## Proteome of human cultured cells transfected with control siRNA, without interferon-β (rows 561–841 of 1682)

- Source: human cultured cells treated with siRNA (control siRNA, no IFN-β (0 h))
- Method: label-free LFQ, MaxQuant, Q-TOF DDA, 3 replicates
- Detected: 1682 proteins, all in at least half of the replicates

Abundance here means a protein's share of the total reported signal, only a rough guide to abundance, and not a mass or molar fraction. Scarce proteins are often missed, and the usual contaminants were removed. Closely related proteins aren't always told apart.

rank	symbol	protein_name	amount (%)
561	H1-5	Histone H1.5	0.029
562	IFIT2	Interferon-induced protein with tetratricopeptide repeats 2	0.028
563	PAFAH1B3	Platelet-activating factor acetylhydrolase IB subunit alpha1	0.028
564	HSD17B4	Peroxisomal multifunctional enzyme type 2	0.028
565	GNB1	Guanine nucleotide-binding protein G(I)/G(S)/G(T) subunit beta-1	0.028
566	RBBP7	Histone-binding protein RBBP7	0.028
567	KIF5B	Kinesin-1 heavy chain	0.028
568	SSRP1	FACT complex subunit SSRP1	0.028
569	RANBP1	Ran-specific GTPase-activating protein	0.028
570	AK3	GTP:AMP phosphotransferase AK3, mitochondrial	0.028
571	CAPN2	Calpain-2 catalytic subunit	0.028
572	CTNNA1	Catenin alpha-1	0.028
573	TUBA1C	Tubulin alpha-1C chain	0.028
574	CSRP1	Cysteine and glycine-rich protein 1	0.027
575	PSMC4	26S proteasome regulatory subunit 6B	0.027
576	NARS1	Asparagine--tRNA ligase, cytoplasmic	0.027
577	RPS28	Small ribosomal subunit protein eS28	0.027
578	PSMD3	26S proteasome non-ATPase regulatory subunit 3	0.027
579	GLOD4	Glyoxalase domain-containing protein 4	0.027
580	UBE2L6	Ubiquitin/ISG15-conjugating enzyme E2 L6	0.027
581	RTCB	RNA-splicing ligase RtcB homolog	0.027
582	PGRMC1	Membrane-associated progesterone receptor component 1	0.027
583	SNRPB/SNRPN	Small nuclear ribonucleoprotein-associated proteins B and B'	0.027
584	AP2A1	AP-2 complex subunit alpha-1	0.027
585	SF3B1	Splicing factor 3B subunit 1	0.027
586	KARS1	Lysine--tRNA ligase	0.027
587	NOP2	28S rRNA (cytosine(4447)-C(5))-methyltransferase	0.027
588	TUBA4A	Tubulin alpha-4A chain	0.027
589	SQSTM1	Sequestosome-1	0.027
590	XPO1	Exportin-1	0.027
591	TARS1	Threonine--tRNA ligase 1, cytoplasmic	0.026
592	RPS27L	Ribosomal protein eS27-like	0.026
593	RPL38	Large ribosomal subunit protein eL38	0.026
594	RPS15	Small ribosomal subunit protein uS19	0.026
595	TST	Thiosulfate sulfurtransferase	0.026
596	PSMB1	Proteasome subunit beta type-1	0.026
597	OLA1	Obg-like ATPase 1	0.026
598	GALNT2	Polypeptide N-acetylgalactosaminyltransferase 2	0.026
599	TAPBP	Tapasin	0.026
600	UQCRQ	Cytochrome b-c1 complex subunit 8	0.026
601	RNPEP	Aminopeptidase B	0.026
602	CBX3	Chromobox protein homolog 3	0.026
603	PSMD7	26S proteasome non-ATPase regulatory subunit 7	0.026
604	IDH3A	Isocitrate dehydrogenase [NAD] subunit alpha, mitochondrial	0.025
605	LGALS3	Galectin-3	0.025
606	TRIM25	E3 ubiquitin/ISG15 ligase TRIM25	0.025
607	DECR1	2,4-dienoyl-CoA reductase [(3E)-enoyl-CoA-producing], mitochondrial	0.025
608	RPS10	Small ribosomal subunit protein eS10	0.025
609	ELAVL1	ELAV-like protein 1	0.025
610	RIGI	Antiviral innate immune response receptor RIG-I	0.025
611	QARS1	Glutamine--tRNA ligase	0.025
612	LONP1	Lon protease homolog, mitochondrial	0.025
613	NDUFV1	NADH dehydrogenase [ubiquinone] flavoprotein 1, mitochondrial	0.025
614	RPL35A	Large ribosomal subunit protein eL33	0.025
615	EIF6	Eukaryotic translation initiation factor 6	0.025
616	RAB1A	Ras-related protein Rab-1A	0.025
617	LACTB2	Endoribonuclease LACTB2	0.025
618	CAPZA1	F-actin-capping protein subunit alpha-1	0.025
619	NOP58	Nucleolar protein 58	0.025
620	UQCRH	Cytochrome b-c1 complex subunit 6, mitochondrial	0.025
621	UQCRB	Cytochrome b-c1 complex subunit 7	0.024
622	CNP	2',3'-cyclic-nucleotide 3'-phosphodiesterase	0.024
623	PSMA5	Proteasome subunit alpha type-5	0.024
624	ITGAV	Integrin alpha-V	0.024
625	SUPT16H	FACT complex subunit SPT16	0.024
626	THRAP3	Thyroid hormone receptor-associated protein 3	0.024
627	DLST	Dihydrolipoyllysine-residue succinyltransferase component of 2-oxoglutarate dehydrogenase complex, mitochondrial	0.024
628	SNRNP200	U5 small nuclear ribonucleoprotein 200 kDa helicase	0.024
629	YWHAH	14-3-3 protein eta	0.024
630	LARS1	Leucine--tRNA ligase, cytoplasmic	0.024
631	ACTR2	Actin-related protein 2	0.024
632	PSMD6	26S proteasome non-ATPase regulatory subunit 6	0.024
633	LMAN1	Protein ERGIC-53	0.024
634	HNRNPA0	Heterogeneous nuclear ribonucleoprotein A0	0.024
635	CYB5B	Cytochrome b5 type B	0.024
636	PSMA3	Proteasome subunit alpha type-3	0.024
637	TJP1	Tight junction protein 1	0.024
638	SNU13	NHP2-like protein 1	0.024
639	MGST3	Glutathione S-transferase 3, mitochondrial	0.023
640	EIF3E	Eukaryotic translation initiation factor 3 subunit E	0.023
641	ELOC	Elongin-C	0.023
642	PDHB	Pyruvate dehydrogenase E1 component subunit beta, mitochondrial	0.023
643	EIF3F	Eukaryotic translation initiation factor 3 subunit F	0.023
644	IARS1	Isoleucine--tRNA ligase, cytoplasmic	0.023
645	CHORDC1	Cysteine and histidine-rich domain-containing protein 1	0.023
646	PDXK	Pyridoxal kinase	0.023
647	PSMD12	26S proteasome non-ATPase regulatory subunit 12	0.023
648	RAD23B	UV excision repair protein RAD23 homolog B	0.023
649	EIF3D	Eukaryotic translation initiation factor 3 subunit D	0.023
650	ALDH1B1	Aldehyde dehydrogenase X, mitochondrial	0.023
651	SUCLG2	Succinate--CoA ligase [GDP-forming] subunit beta, mitochondrial	0.023
652	MAT2A	S-adenosylmethionine synthase isoform type-2	0.023
653	GSPT1	Eukaryotic peptide chain release factor GTP-binding subunit ERF3A	0.022
654	SAE1	SUMO-activating enzyme subunit 1	0.022
655	LPP	Lipoma-preferred partner	0.022
656	ALDOC	Fructose-bisphosphate aldolase C	0.022
657	RPS29	Small ribosomal subunit protein uS14	0.022
658	RAB10	Ras-related protein Rab-10	0.022
659	GARS1	Glycine--tRNA ligase	0.022
660	TNPO1	Transportin-1	0.022
661	RAB5C	Ras-related protein Rab-5C	0.022
662	BRIX1	Ribosome biogenesis protein BRX1 homolog	0.022
663	SUCLG1	Succinate--CoA ligase [ADP/GDP-forming] subunit alpha, mitochondrial	0.022
664	GOLGA4	Golgin subfamily A member 4	0.022
665	USO1	General vesicular transport factor p115	0.022
666	CYB5A	Cytochrome b5	0.022
667	MYH10	Myosin-10	0.022
668	RPS27	Small ribosomal subunit protein eS27	0.022
669	KHDRBS1	KH domain-containing, RNA-binding, signal transduction-associated protein 1	0.022
670	IPO5	Importin-5	0.022
671	ACOT9	Acyl-coenzyme A thioesterase 9, mitochondrial	0.022
672	RPL36	Large ribosomal subunit protein eL36	0.022
673	ANXA11	Annexin A11	0.022
674	GART	Trifunctional purine biosynthetic protein adenosine-3	0.022
675	VARS1	Valine--tRNA ligase	0.022
676	SRP14	Signal recognition particle 14 kDa protein	0.022
677	PSMA4	Proteasome subunit alpha type-4	0.022
678	PSMD14	26S proteasome non-ATPase regulatory subunit 14	0.022
679	NAPA	Alpha-soluble NSF attachment protein	0.022
680	OTUB1	Ubiquitin thioesterase OTUB1	0.021
681	PFDN2	Prefoldin subunit 2	0.021
682	MYO1B	Unconventional myosin-Ib	0.021
683	HSP90AB2P	Putative heat shock protein HSP 90-beta 2	0.021
684	SNRNP70	U1 small nuclear ribonucleoprotein 70 kDa	0.021
685	APRT	Adenine phosphoribosyltransferase	0.021
686	BLVRA	Biliverdin reductase A	0.021
687	ATP1B1	Sodium/potassium-transporting ATPase subunit beta-1	0.021
688	IGFBP4	Insulin-like growth factor-binding protein 4	0.021
689	HP1BP3	Heterochromatin protein 1-binding protein 3	0.021
690	SLC25A1	Tricarboxylate transport protein, mitochondrial	0.021
691	ACP1	Low molecular weight phosphotyrosine protein phosphatase	0.021
692	EIF3L	Eukaryotic translation initiation factor 3 subunit L	0.021
693	ATP2B1	Plasma membrane calcium-transporting ATPase 1	0.021
694	SCP2	Sterol carrier protein 2	0.021
695	HMGB2	High mobility group protein B2	0.021
696	NACA	Nascent polypeptide-associated complex subunit alpha	0.021
697	PSAT1	Phosphoserine aminotransferase	0.021
698	RPS24	Small ribosomal subunit protein eS24	0.021
699	UQCRFS1/UQCRFS1P1	Cytochrome b-c1 complex subunit Rieske, mitochondrial	0.02
700	AHSA1	Activator of 90 kDa heat shock protein ATPase homolog 1	0.02
701	VASP	Vasodilator-stimulated phosphoprotein	0.02
702	MARCKS	Myristoylated alanine-rich C-kinase substrate	0.02
703	TPM2	Tropomyosin beta chain	0.02
704	TMEM205	Transmembrane protein 205	0.02
705	RUVBL2	RuvB-like 2	0.02
706	PPM1G	Protein phosphatase 1G	0.02
707	EHD2	EH domain-containing protein 2	0.02
708	IFI16	Gamma-interferon-inducible protein 16	0.02
709	NIT2	Omega-amidase NIT2	0.02
710	PSME3	Proteasome activator complex subunit 3	0.02
711	OGDH	2-oxoglutarate dehydrogenase complex component E1	0.02
712	RPL31	Large ribosomal subunit protein eL31	0.02
713	ANXA7	Annexin A7	0.02
714	SEPTIN7	Septin-7	0.02
715	UBE2V1	Ubiquitin-conjugating enzyme E2 variant 1	0.02
716	TFAM	Transcription factor A, mitochondrial	0.02
717	PGM1	Phosphoglucomutase-1	0.02
718	SLIRP	SRA stem-loop-interacting RNA-binding protein, mitochondrial	0.02
719	TIMM50	Mitochondrial import inner membrane translocase subunit TIM50	0.02
720	SRRM2	Serine/arginine repetitive matrix protein 2	0.02
721	NDUFA9	NADH dehydrogenase [ubiquinone] 1 alpha subcomplex subunit 9, mitochondrial	0.02
722	CNTN1	Contactin-1	0.02
723	HINT2	Adenosine 5'-monophosphoramidase HINT2	0.02
724	UBE2M	NEDD8-conjugating enzyme Ubc12	0.02
725	CNPY2	Protein canopy homolog 2	0.02
726	CNN2	Calponin-2	0.019
727	HUWE1	E3 ubiquitin-protein ligase HUWE1	0.019
728	EIF4B	Eukaryotic translation initiation factor 4B	0.019
729	SEC23A	Protein transport protein Sec23A	0.019
730	CYB5R3	NADH-cytochrome b5 reductase 3	0.019
731	HSD17B12	Very-long-chain 3-oxoacyl-CoA reductase	0.019
732	USP5	Ubiquitin carboxyl-terminal hydrolase 5	0.019
733	CHCHD3	MICOS complex subunit MIC19	0.019
734	EGFR	Epidermal growth factor receptor	0.019
735	SDHB	Succinate dehydrogenase [ubiquinone] iron-sulfur subunit, mitochondrial	0.019
736	ZYX	Zyxin	0.019
737	ARL8B	ADP-ribosylation factor-like protein 8B	0.019
738	CTNNB1	Catenin beta-1	0.019
739	IDH3B	Isocitrate dehydrogenase [NAD] subunit beta, mitochondrial	0.019
740	SCARB2	Lysosome membrane protein 2	0.019
741	DCTN2	Dynactin subunit 2	0.019
742	PPA2	Inorganic pyrophosphatase 2, mitochondrial	0.019
743	NDUFA8	NADH dehydrogenase [ubiquinone] 1 alpha subcomplex subunit 8	0.019
744	GGT1/GGT2P/GGT3P	Glutathione hydrolase 1 proenzyme	0.019
745	CAV1	Caveolin-1	0.019
746	CAD	Multifunctional protein CAD	0.019
747	CAPNS1	Calpain small subunit 1	0.019
748	HDLBP	Vigilin	0.019
749	PSMB2	Proteasome subunit beta type-2	0.018
750	ARPC1B	Actin-related protein 2/3 complex subunit 1B	0.018
751	NDUFS3	NADH dehydrogenase [ubiquinone] iron-sulfur protein 3, mitochondrial	0.018
752	FH	Fumarate hydratase, mitochondrial	0.018
753	SLC25A13	Electrogenic aspartate/glutamate antiporter SLC25A13, mitochondrial	0.018
754	REEP5	Receptor expression-enhancing protein 5	0.018
755	PML	Protein PML	0.018
756	GLO1	Lactoylglutathione lyase	0.018
757	SF3A1	Splicing factor 3A subunit 1	0.018
758	EIF3I	Eukaryotic translation initiation factor 3 subunit I	0.018
759	GNG12	Guanine nucleotide-binding protein G(I)/G(S)/G(O) subunit gamma-12	0.018
760	U2AF2	Splicing factor U2AF 65 kDa subunit	0.018
761	EIF4G2	Eukaryotic translation initiation factor 4 gamma 2	0.018
762	PCMT1	Protein-L-isoaspartate(D-aspartate) O-methyltransferase	0.018
763	DKC1	H/ACA ribonucleoprotein complex subunit DKC1	0.018
764	VPS35	Vacuolar protein sorting-associated protein 35	0.018
765	TFG	Protein TFG	0.018
766	CNDP2	Cytosolic non-specific dipeptidase	0.018
767	SUB1	Activated RNA polymerase II transcriptional coactivator p15	0.018
768	ARPC3	Actin-related protein 2/3 complex subunit 3	0.018
769	COPE	Coatomer subunit epsilon	0.018
770	RRP12	RRP12-like protein	0.018
771	GRN	Progranulin	0.018
772	MT-ATP8	ATP synthase F(0) complex subunit 8	0.018
773	ESYT1	Extended synaptotagmin-1	0.018
774	ECI1	Enoyl-CoA delta isomerase 1, mitochondrial	0.018
775	NSDHL	Sterol-4-alpha-carboxylate 3-dehydrogenase, decarboxylating	0.018
776	TAF15	TATA-binding protein-associated factor 2N	0.018
777	SRC	Proto-oncogene tyrosine-protein kinase Src	0.018
778	TFRC	Transferrin receptor protein 1	0.018
779	SRP9	Signal recognition particle 9 kDa protein	0.018
780	YARS1	Tyrosine--tRNA ligase, cytoplasmic	0.018
781	SARNP	SAP domain-containing ribonucleoprotein	0.018
782	NUTF2	Nuclear transport factor 2	0.017
783	TARDBP	TAR DNA-binding protein 43	0.017
784	LMNB2	Lamin-B2	0.017
785	UBQLN1	Ubiquilin-1	0.017
786	NUDC	Nuclear migration protein nudC	0.017
787	EIF3G	Eukaryotic translation initiation factor 3 subunit G	0.017
788	GMPS	GMP synthase [glutamine-hydrolyzing]	0.017
789	EWSR1	RNA-binding protein EWS	0.017
790	PSMB6	Proteasome subunit beta type-6	0.017
791	RAI14	Ankycorbin	0.017
792	IPO7	Importin-7	0.017
793	EIF3H	Eukaryotic translation initiation factor 3 subunit H	0.017
794	NUCB1	Nucleobindin-1	0.017
795	ESD	S-formylglutathione hydrolase	0.017
796	ACO1	Cytoplasmic aconitate hydratase	0.017
797	RNPS1	RNA-binding protein with serine-rich domain 1	0.017
798	PGLS	6-phosphogluconolactonase	0.017
799	GFPT1	Glutamine--fructose-6-phosphate aminotransferase [isomerizing] 1	0.017
800	STRAP	Serine-threonine kinase receptor-associated protein	0.017
801	SUMO2	Small ubiquitin-related modifier 2	0.017
802	P4HA2	Prolyl 4-hydroxylase subunit alpha-2	0.017
803	RTRAF	RNA transcription, translation and transport factor protein	0.017
804	ALDH18A1	Delta-1-pyrroline-5-carboxylate synthase	0.017
805	TCOF1	Treacle protein	0.017
806	ABCC1	Multidrug resistance-associated protein 1	0.017
807	GNS	N-acetylglucosamine-6-sulfatase	0.017
808	GTPBP4	GTP-binding protein 4	0.017
809	RAB7A	Ras-related protein Rab-7a	0.017
810	PCBD1	Pterin-4-alpha-carbinolamine dehydratase	0.016
811	H1-3	Histone H1.3	0.016
812	PPIF	Peptidyl-prolyl cis-trans isomerase F, mitochondrial	0.016
813	SLC25A11	Mitochondrial 2-oxoglutarate/malate carrier protein	0.016
814	PDHA1	Pyruvate dehydrogenase E1 component subunit alpha, somatic form, mitochondrial	0.016
815	DARS2	Aspartate--tRNA ligase, mitochondrial	0.016
816	METAP2	Methionine aminopeptidase 2	0.016
817	ETHE1	Persulfide dioxygenase ETHE1, mitochondrial	0.016
818	NMES1	Normal mucosa of esophagus-specific gene 1 protein	0.016
819	TMOD3	Tropomodulin-3	0.016
820	G3BP2	Ras GTPase-activating protein-binding protein 2	0.016
821	SNRPD3	Small nuclear ribonucleoprotein Sm D3	0.016
822	ATP5MG	ATP synthase F(0) complex subunit g, mitochondrial	0.016
823	RAP1B/RAP1BL	Ras-related protein Rap-1b	0.016
824	EIF2S2	Eukaryotic translation initiation factor 2 subunit 2	0.016
825	SF3B3	Splicing factor 3B subunit 3	0.016
826	TMED9	Transmembrane emp24 domain-containing protein 9	0.016
827	DNAJA2	DnaJ homolog subfamily A member 2	0.016
828	CYP24A1	1,25-dihydroxyvitamin D(3) 24-hydroxylase, mitochondrial	0.016
829	TIMM9	Mitochondrial import inner membrane translocase subunit Tim9	0.016
830	GRPEL1	GrpE protein homolog 1, mitochondrial	0.016
831	ME2	NAD-dependent malic enzyme, mitochondrial	0.016
832	SF1	Splicing factor 1	0.016
833	ATP6V1A	V-type proton ATPase catalytic subunit A	0.016
834	RCC1	Regulator of chromosome condensation	0.016
835	EIF3K	Eukaryotic translation initiation factor 3 subunit K	0.016
836	FKBP10	Peptidyl-prolyl cis-trans isomerase FKBP10	0.016
837	TBCB	Tubulin-folding cofactor B	0.016
838	UGGT1	UDP-glucose:glycoprotein glucosyltransferase 1	0.016
839	MANF	Mesencephalic astrocyte-derived neurotrophic factor	0.015
840	SERPINB6	Serpin B6	0.015
841	RALY	RNA-binding protein Raly	0.015